**Uridine-cytidine kinase (Uckl1) in Rattus norvegicus**

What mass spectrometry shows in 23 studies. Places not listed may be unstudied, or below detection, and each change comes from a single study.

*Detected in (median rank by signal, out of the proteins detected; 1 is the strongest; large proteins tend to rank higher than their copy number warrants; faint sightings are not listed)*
- INS-1E cells | no. 2000 of 10000 (1 study)
- PC12 cells | no. 1600 of 3700 (2 studies, 790 to 2300)
- NR8383 cells | no. 2000 of 6000 (1 study)
- bone marrow mesenchymal stromal cells | no. 2500 of 7300 (1 study)
- INS-1 cells | no. 2100 of 5000 (1 study)
- prostate | no. 2100 of 3900 (1 study)
- oligodendrocyte precursor cells | no. 2000 of 3400 (1 study)
- primitive heart tube | no. 3200 of 7100 (1 study)
- submandibular gland | no. 2800 of 4700 (1 study)
- neurointermediate lobe of pituitary | no. 3700 of 7400 (2 studies, 3400 to 4000)
- cardiomyocytes | no. 3200 of 5500 (1 study)
- hippocampus | no. 3900 of 8000 (3 studies, 3800 to 4200)
- heart primordium | no. 3900 of 7200 (1 study)
- spinal cord | no. 3800 of 6700 (2 studies, 3700 to 3900)
- cultured neuronal cells | no. 3700 of 6300 (1 study)
- cerebellum molecular layer | no. 3400 of 5100 (1 study)
- heart | no. 4000 of 6700 (1 study)
- right atrium | no. 3900 of 5700 (1 study)

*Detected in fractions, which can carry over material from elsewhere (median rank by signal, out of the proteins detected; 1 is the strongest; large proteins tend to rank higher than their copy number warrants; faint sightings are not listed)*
- INS-1E cells, cytoplasm | no. 890 of 6800 (1 study)

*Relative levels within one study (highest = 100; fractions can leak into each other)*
- fractions of INS-1E cells: cytoplasm 100, whole 27, membranes 3, nucleus 2

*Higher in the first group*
- 3 days of differentiation vs undifferentiated myoblasts — membrane-enriched fraction of rat L6 myoblast cell line differentiated into myotubes — 1.5-fold (n=3)
- 7-day myotubes vs undifferentiated myoblasts — membrane-enriched fraction of rat L6 myoblast cell line differentiated into myotubes — 1.8-fold (n=3)

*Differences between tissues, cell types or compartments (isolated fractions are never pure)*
- cytoplasm vs total lysate — Rattus norvegicus INS-1E cells — 2.6-fold higher (n=3)
- membrane fraction vs total lysate — Rattus norvegicus INS-1E cells — 11-fold lower (n=3)
- nucleus vs total lysate — Rattus norvegicus INS-1E cells — 12-fold lower (n=3)